**uqcrc1, Mitochondrial-processing peptidase subunit beta in Danio rerio**

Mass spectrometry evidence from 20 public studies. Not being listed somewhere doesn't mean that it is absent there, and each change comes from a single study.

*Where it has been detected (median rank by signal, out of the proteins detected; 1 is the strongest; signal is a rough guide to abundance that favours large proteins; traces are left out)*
• ventricle; rank 75 of 5000 (1 study)
• atrium; rank 90 of 5300 (1 study)
• heart; rank 45 of 1200 (1 study)
• PAC2 cells; rank 250 of 6400 (1 study)
• sperm; rank 220 of 4700 (1 study)
• heart atrium; rank 110 of 830 (1 study)
• larva; rank 300 of 3700 (2 studies, 260 to 340)
• larval trunk; rank 390 of 5700 (1 study)
• tectum and habenula; rank 140 of 720 (1 study)
• embryo; rank 170 of 1000 (2 studies, 110 to 230)
• liver; rank 300 of 3000 (2 studies, 250 to 340)
• medulla oblongata; rank 140 of 580 (1 study)
• heart ventricle; rank 150 of 440 (1 study)
• endothelial cells; rank 340 of 2000 (1 study)
• telencephalon; rank 220 of 700 (1 study)
• eye; rank 370 of 1700 (2 studies, 370 to 380)
• testis; rank 340 of 1100 (1 study)
• gastrointestinal tract; rank 840 of 1700 (1 study)

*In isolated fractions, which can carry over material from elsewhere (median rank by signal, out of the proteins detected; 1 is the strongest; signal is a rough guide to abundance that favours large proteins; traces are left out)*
• retina photoreceptors, outer segments; rank 71 of 1000 (1 study)
• skeletal muscle, mitochondria; rank 110 of 1100 (1 study)
• brain, myelin; rank 110 of 480 (1 study)